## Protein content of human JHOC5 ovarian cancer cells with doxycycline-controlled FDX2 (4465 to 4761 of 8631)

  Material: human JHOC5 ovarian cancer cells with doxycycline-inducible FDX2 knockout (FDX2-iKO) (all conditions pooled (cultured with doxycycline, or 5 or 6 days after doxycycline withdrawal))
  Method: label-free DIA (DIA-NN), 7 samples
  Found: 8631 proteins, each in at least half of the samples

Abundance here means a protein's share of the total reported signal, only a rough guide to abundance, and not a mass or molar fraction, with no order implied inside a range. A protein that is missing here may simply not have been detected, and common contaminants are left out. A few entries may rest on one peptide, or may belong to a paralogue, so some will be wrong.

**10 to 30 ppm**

| symbol | description |
| --- | --- |
| AAK1 | AP2-associated protein kinase 1 |
| AAMDC | Mth938 domain-containing protein |
| ABCF3 | ATP-binding cassette sub-family F member 3 |
| ABHD4 | (Lyso)-N-acylphosphatidylethanolamine lipase |
| ACP2 | Lysosomal acid phosphatase |
| ACP6 | Lysophosphatidic acid phosphatase type 6 |
| ACSS1 | Acetyl-coenzyme A synthetase 2-like, mitochondrial |
| ACSS2 | Acetyl-coenzyme A synthetase, cytoplasmic |
| ACY1 | Aminoacylase-1 |
| ADISSP | Adipose-secreted signaling protein |
| AGO3 | Protein argonaute-3 |
| AKAP8L | A-kinase anchor protein 8-like |
| AKAP9 | A-kinase anchor protein 9 |
| AKT1 | RAC-alpha serine/threonine-protein kinase |
| ALDH3B1 | Aldehyde dehydrogenase family 3 member B1 |
| ALDH5A1 | Succinate-semialdehyde dehydrogenase, mitochondrial |
| ALDH6A1 | Methylmalonate-semialdehyde/malonate-semialdehyde dehydrogenase [acylating], mitochondrial |
| AMIGO2 | Amphoterin-induced protein 2 |
| AMMECR1 | Nuclear protein AMMECR1 |
| ANAPC2 | Anaphase-promoting complex subunit 2 |
| ANKFY1 | Rabankyrin-5 |
| ANKRD13A | Ankyrin repeat domain-containing protein 13A |
| ARFIP2 | Arfaptin-2 |
| ARHGAP39 | Rho GTPase-activating protein 39 |
| ARL6IP1 | ADP-ribosylation factor-like protein 6-interacting protein 1 |
| ARL8A | ADP-ribosylation factor-like protein 8A |
| ARMC6 | Armadillo repeat-containing protein 6 |
| ARNT | Aryl hydrocarbon receptor nuclear translocator |
| ASAP2 | Arf-GAP with SH3 domain, ANK repeat and PH domain-containing protein 2 |
| ATP5MJ | ATP synthase F(0) complex subunit j, mitochondrial |
| AURKA | Aurora kinase A |
| B3GLCT | Beta-1,3-glucosyltransferase |
| B4GALT7 | Beta-1,4-galactosyltransferase 7 |
| BAP1 | Ubiquitin carboxyl-terminal hydrolase BAP1 |
| BCKDHA | 2-oxoisovalerate dehydrogenase subunit alpha, mitochondrial |
| BET1L | BET1-like protein |
| BLOC1S1 | Biogenesis of lysosome-related organelles complex 1 subunit 1 |
| BMI1 | Polycomb complex protein BMI-1 |
| BPTF | Nucleosome-remodeling factor subunit BPTF |
| BRD8 | Bromodomain-containing protein 8 |
| C15orf40 | UPF0235 protein C15orf40 |
| CASP4 | Caspase-4 |
| CASP7 | Caspase-7 |
| CAV2 | Caveolin-2 |
| CBR4 | 3-oxoacyl-[acyl-carrier-protein] reductase |
| CCDC120 | Coiled-coil domain-containing protein 120 |
| CCDC90B | Coiled-coil domain-containing protein 90B, mitochondrial |
| CCND1 | G1/S-specific cyclin-D1 |
| CDC34 | Ubiquitin-conjugating enzyme E2 R1 |
| CDC42EP4 | Cdc42 effector protein 4 |
| CEP135 | Centrosomal protein of 135 kDa |
| CEP55 | Centrosomal protein of 55 kDa |
| CHMP7 | Charged multivesicular body protein 7 |
| CHST14 | Carbohydrate sulfotransferase 14 |
| CLN5 | Bis(monoacylglycero)phosphate synthase CLN5 |
| CMTM6 | CKLF-like MARVEL transmembrane domain-containing protein 6 |
| COG3 | Conserved oligomeric Golgi complex subunit 3 |
| COG5 | Conserved oligomeric Golgi complex subunit 5 |
| COG8 | Conserved oligomeric Golgi complex subunit 8 |
| COPRS | Coordinator of PRMT5 and differentiation stimulator |
| CRAT | Carnitine O-acetyltransferase |
| CSK | Tyrosine-protein kinase CSK |
| CSNK1D | Casein kinase I isoform delta |
| CTDSPL2 | CTD small phosphatase-like protein 2 |
| CTH | Cystathionine gamma-lyase |
| CUL7 | Cullin-7 |
| DAD1 | Dolichyl-diphosphooligosaccharide--protein glycosyltransferase subunit DAD1 |
| DCK | Deoxycytidine kinase |
| DDHD1 | Phospholipase DDHD1 |
| DHRS1 | Dehydrogenase/reductase SDR family member 1 |
| DIAPH3 | Protein diaphanous homolog 3 |
| DLG5 | Disks large homolog 5 |
| DNAL1 | Dynein axonemal light chain 1 |
| DNASE1L1 | Deoxyribonuclease-1-like 1 |
| DST | Dystonin |
| ECD | Protein ecdysoneless homolog |
| ECT2 | Protein ECT2 |
| EDEM2 | ER degradation-enhancing alpha-mannosidase-like protein 2 |
| EDEM3 | ER degradation-enhancing alpha-mannosidase-like protein 3 |
| EIF4ENIF1 | Eukaryotic translation initiation factor 4E transporter |
| ENG | Endoglin |
| EPB41 | Protein 4.1 |
| EXOC8 | Exocyst complex component 8 |
| EZH2 | Histone-lysine N-methyltransferase EZH2 |
| FA2H | Fatty acid 2-hydroxylase |
| FAT1 | Protocadherin Fat 1 |
| FBH1 | F-box DNA helicase 1 |
| FBXO9 | F-box only protein 9 |
| FGD4 | FYVE, RhoGEF and PH domain-containing protein 4 |
| FIRRM | FIGNL1-interacting regulator of recombination and mitosis |
| FKBP5 | Peptidyl-prolyl cis-trans isomerase FKBP5 |
| FNTA | Protein farnesyltransferase/geranylgeranyltransferase type-1 subunit alpha |
| FOSL2 | Fos-related antigen 2 |
| FOXJ3 | Forkhead box protein J3 |
| FOXK2 | Forkhead box protein K2 |
| FPGS | Folylpolyglutamate synthase, mitochondrial |
| FRMD6 | FERM domain-containing protein 6 |
| GAK | Cyclin-G-associated kinase |
| GEMIN2 | Gem-associated protein 2 |
| GINS3 | DNA replication complex GINS protein PSF3 |
| GON4L | GON-4-like protein |
| GON7 | EKC/KEOPS complex subunit GON7 |
| GOSR2 | Golgi SNAP receptor complex member 2 |
| GPN1 | GPN-loop GTPase 1 |
| GSTZ1 | Maleylacetoacetate isomerase |
| GTSE1 | G2 and S phase-expressed protein 1 |
| GXYLT1 | Glucoside xylosyltransferase 1 |
| GYG1 | Glycogenin-1 |
| H6PD | GDH/6PGL endoplasmic bifunctional protein |
| HAVCR1 | Hepatitis A virus cellular receptor 1 |
| HIRA | Protein HIRA |
| HIRIP3 | HIRA-interacting protein 3 |
| HPS6 | BLOC-2 complex member HPS6 |
| ICMT | Protein-S-isoprenylcysteine O-methyltransferase |
| INTS14 | Integrator complex subunit 14 |
| INTS2 | Integrator complex subunit 2 |
| INTS5 | Integrator complex subunit 5 |
| INTS7 | Integrator complex subunit 7 |
| INTS9 | Integrator complex subunit 9 |
| IRAK1 | Interleukin-1 receptor-associated kinase 1 |
| IRAK2 | Interleukin-1 receptor-associated kinase-like 2 |
| ITM2C | Integral membrane protein 2C |
| KAT14 | Cysteine-rich protein 2-binding protein |
| KATNAL1 | Katanin p60 ATPase-containing subunit A-like 1 |
| KCTD10 | BTB/POZ domain-containing adapter for CUL3-mediated RhoA degradation protein 3 |
| KCTD5 | BTB/POZ domain-containing protein KCTD5 |
| KDM1B | Lysine-specific histone demethylase 2 |
| KHDC4 | KH homology domain-containing protein 4 |
| KIF1C | Kinesin-like protein KIF1C |
| LAMTOR5 | Ragulator complex protein LAMTOR5 |
| LCMT1 | Leucine carboxyl methyltransferase 1 |
| LMO7 | LIM domain only protein 7 |
| LPIN1 | Phosphatidate phosphatase LPIN1 |
| LRRC1 | Leucine-rich repeat-containing protein 1 |
| LRRC20 | Leucine-rich repeat-containing protein 20 |
| LRRFIP2 | Leucine-rich repeat flightless-interacting protein 2 |
| MAEA | E3 ubiquitin-protein transferase MAEA |
| MAGEA3 | Melanoma-associated antigen 3 |
| MALSU1 | Mitochondrial assembly of ribosomal large subunit protein 1 |
| MANEA | Glycoprotein endo-alpha-1,2-mannosidase |
| MAP3K7 | Mitogen-activated protein kinase kinase kinase 7 |
| MCM3AP | Germinal-center associated nuclear protein |
| MED25 | Mediator of RNA polymerase II transcription subunit 25 |
| MFSD1 | Lysosomal dipeptide transporter MFSD1 |
| MGAT2 | Alpha-1,6-mannosyl-glycoprotein 2-beta-N-acetylglucosaminyltransferase |
| MICAL1 | [F-actin]-monooxygenase MICAL1 |
| MIGA1 | Mitoguardin 1 |
| MIS12 | Protein MIS12 homolog |
| MLLT1 | Protein ENL |
| MLST8 | Target of rapamycin complex subunit LST8 |
| MNAT1 | CDK-activating kinase assembly factor MAT1 |
| MRPL33 | Large ribosomal subunit protein bL33m |
| MRPS17 | Small ribosomal subunit protein uS17m |
| MST1R | Macrophage-stimulating protein receptor |
| MTX3 | Metaxin-3 |
| NARS2 | Asparaginyl-tRNA synthetase |
| NAV1 | Neuron navigator 1 |
| NCS1 | Neuronal calcium sensor 1 |
| NEMF | Ribosome quality control complex subunit NEMF |
| NLRP2 | NACHT, LRR and PYD domains-containing protein 2 |
| NSMCE1 | Non-structural maintenance of chromosomes element 1 homolog |
| NUDT9 | ADP-ribose pyrophosphatase, mitochondrial |
| NUMBL | Numb-like protein |
| OARD1 | ADP-ribose glycohydrolase OARD1 |
| ODF2 | Outer dense fiber protein 2 |
| OGFOD3 | 2-oxoglutarate and iron-dependent oxygenase domain-containing protein 3 |
| PAG1 | Phosphoprotein associated with glycosphingolipid-enriched microdomains 1 |
| PCCA | Propionyl-CoA carboxylase alpha chain, mitochondrial |
| PCF11 | Pre-mRNA cleavage complex 2 protein Pcf11 |
| PCIF1 | mRNA (2'-O-methyladenosine-N(6)-)-methyltransferase |
| PCLAF | PCNA-associated factor |
| PDLIM2 | PDZ and LIM domain protein 2 |
| PDXP | Chronophin |
| PGM2L1 | Glucose 1,6-bisphosphate synthase |
| PHKG2 | Phosphorylase b kinase gamma catalytic chain, liver/testis isoform |
| PHLDA1 | Pleckstrin homology-like domain family A member 1 |
| PHPT1 | 14 kDa phosphohistidine phosphatase |
| PHRF1 | PHD and RING finger domain-containing protein 1 |
| PIGA | Phosphatidylinositol N-acetylglucosaminyltransferase subunit A |
| PIPSL | Putative PIP5K1A and PSMD4-like protein |
| PLAUR | Urokinase plasminogen activator surface receptor |
| PMF1 | Polyamine-modulated factor 1 |
| PMM1 | Phosphomannomutase 1 |
| POGK | Pogo transposable element with KRAB domain |
| POLE4 | DNA polymerase epsilon subunit 4 |
| POLR3B | DNA-directed RNA polymerase III subunit RPC2 |
| POP4 | Ribonuclease P protein subunit p29 |
| PPIL2 | RING-type E3 ubiquitin-protein ligase PPIL2 |
| PPP1R37 | Protein phosphatase 1 regulatory subunit 37 |
| PPP1R9B | Neurabin-2 |
| PPP2R5E | Serine/threonine-protein phosphatase 2A 56 kDa regulatory subunit epsilon isoform |
| PPP4R1 | Serine/threonine-protein phosphatase 4 regulatory subunit 1 |
| PPP4R2 | Serine/threonine-protein phosphatase 4 regulatory subunit 2 |
| PPP6C | Serine/threonine-protein phosphatase 6 catalytic subunit |
| PRNP | Major prion protein |
| PTGR1 | Prostaglandin reductase 1 |
| PTPN3 | Tyrosine-protein phosphatase non-receptor type 3 |
| PTPRG | Receptor-type tyrosine-protein phosphatase gamma |
| PUDP | Pseudouridine-5'-phosphatase |
| PUS7L | Pseudouridylate synthase PUS7L |
| RAB11FIP5 | Rab11 family-interacting protein 5 |
| RANBP10 | Ran-binding protein 10 |
| RASAL1 | RasGAP-activating-like protein 1 |
| RBBP6 | E3 ubiquitin-protein ligase RBBP6 |
| RBFA | Putative ribosome-binding factor A, mitochondrial |
| RBM19 | Probable RNA-binding protein 19 |
| RBM4 | RNA-binding protein 4 |
| RELCH | RAB11-binding protein RELCH |
| RGPD5 | RANBP2-like and GRIP domain-containing protein 5/6 |
| RINT1 | RAD50-interacting protein 1 |
| RIOK1 | Serine/threonine-protein kinase RIO1 |
| RIOX2 | Ribosomal oxygenase 2 |
| ROCK1 | Rho-associated protein kinase 1 |
| ROR1 | Inactive tyrosine-protein kinase transmembrane receptor ROR1 |
| RRP36 | Ribosomal RNA processing protein 36 homolog |
| RUSC1 | AP-4 complex accessory subunit RUSC1 |
| SAAL1 | Protein SAAL1 |
| SACS | Sacsin |
| SAP130 | Histone deacetylase complex subunit SAP130 |
| SATB2 | DNA-binding protein SATB2 |
| SBF1 | Myotubularin-related protein 5 |
| SCFD2 | Sec1 family domain-containing protein 2 |
| SCYL3 | Protein-associating with the carboxyl-terminal domain of ezrin |
| SDC1 | Syndecan-1 |
| SDF2 | Stromal cell-derived factor 2 |
| SEC24A | Protein transport protein Sec24A |
| SELENOK | Selenoprotein K |
| SELENON | Selenoprotein N |
| SHARPIN | Sharpin |
| SMARCAD1 | SWI/SNF-related matrix-associated actin-dependent regulator of chromatin subfamily A containing DEAD/H box 1 |
| SMC5 | Structural maintenance of chromosomes protein 5 |
| SMG8 | Nonsense-mediated mRNA decay factor SMG8 |
| SMG9 | Nonsense-mediated mRNA decay factor SMG9 |
| SMPD2 | Sphingomyelin phosphodiesterase 2 |
| SNX13 | Sorting nexin-13 |
| SNX19 | Sorting nexin-19 |
| SORBS2 | Sorbin and SH3 domain-containing protein 2 |
| SP1 | Transcription factor Sp1 |
| STAG1 | Cohesin subunit SA-1 |
| STAT2 | Signal transducer and activator of transcription 2 |
| STBD1 | Starch-binding domain-containing protein 1 |
| STC2 | Stanniocalcin-2 |
| STK38 | Serine/threonine-protein kinase 38 |
| STX17 | Syntaxin-17 |
| TAF7 | Transcription initiation factor TFIID subunit 7 |
| TAMM41 | Phosphatidate cytidylyltransferase, mitochondrial |
| TAOK1 | Serine/threonine-protein kinase TAO1 |
| TARBP1 | tRNA (guanosine(18)-2'-O)-methyltransferase TARBP1 |
| TBK1 | Serine/threonine-protein kinase TBK1 |
| TBP | TATA-box-binding protein |
| TBPL1 | TATA box-binding protein-like 1 |
| TCTN3 | Tectonic-3 |
| TEFM | Transcription elongation factor, mitochondrial |
| TGFBR2 | TGF-beta receptor type-2 |
| TK2 | Thymidine kinase 2, mitochondrial |
| TMCC3 | Transmembrane and coiled-coil domain protein 3 |
| TMEM104 | Transmembrane protein 104 |
| TMPPE | Transmembrane protein with metallophosphoesterase domain |
| TNFRSF10B | Tumor necrosis factor receptor superfamily member 10B |
| TOM1L1 | TOM1-like protein 1 |
| TRADD | Tumor necrosis factor receptor type 1-associated DEATH domain protein |
| TRAPPC4 | Trafficking protein particle complex subunit 4 |
| TRIM32 | E3 ubiquitin-protein ligase TRIM32 |
| TRIT1 | tRNA dimethylallyltransferase |
| TRMU | Mitochondrial tRNA-specific 2-thiouridylase 1 |
| TSSC4 | U5 small nuclear ribonucleoprotein TSSC4 |
| TTK | Dual specificity protein kinase TTK |
| TXNRD2 | Thioredoxin reductase 2, mitochondrial |
| UBAP1 | Ubiquitin-associated protein 1 |
| UBL4A | Ubiquitin-like protein 4A |
| UBL7 | Ubiquitin-like protein 7 |
| UBR1 | E3 ubiquitin-protein ligase UBR1 |
| UIMC1 | BRCA1-A complex subunit RAP80 |
| UNC93B1 | Protein unc-93 homolog B1 |
| UQCC4 | Ubiquinol-cytochrome c reductase complex assembly factor 4 |
| USF2 | Upstream stimulatory factor 2 |
| USP22 | Ubiquitin carboxyl-terminal hydrolase 22 |
| USP3 | Ubiquitin carboxyl-terminal hydrolase 3 |
| VPS18 | Vacuolar protein sorting-associated protein 18 homolog |
| VPS26C | Vacuolar protein sorting-associated protein 26C |
| VPS45 | Vacuolar protein sorting-associated protein 45 |
| VPS54 | Vacuolar protein sorting-associated protein 54 |
| WASHC3 | WASH complex subunit 3 |
| WDFY3 | WD repeat and FYVE domain-containing protein 3 |
| WDR20 | WD repeat-containing protein 20 |
| WDR91 | WD repeat-containing protein 91 |
| WIZ | Protein Wiz |
| XIAP | E3 ubiquitin-protein ligase XIAP |
| XPO4 | Exportin-4 |
| YEATS4 | YEATS domain-containing protein 4 |
| ZC3H8 | Zinc finger CCCH domain-containing protein 8 |
| ZCCHC4 | rRNA N(6)-adenosine-methyltransferase ZCCHC4 |
| ZDHHC13 | Palmitoyltransferase ZDHHC13 |
| ZHX2 | Zinc fingers and homeoboxes protein 2 |
| ZHX3 | Zinc fingers and homeoboxes protein 3 |
| ZMYND11 | Zinc finger MYND domain-containing protein 11 |
| ZNFX1 | NFX1-type zinc finger-containing protein 1 |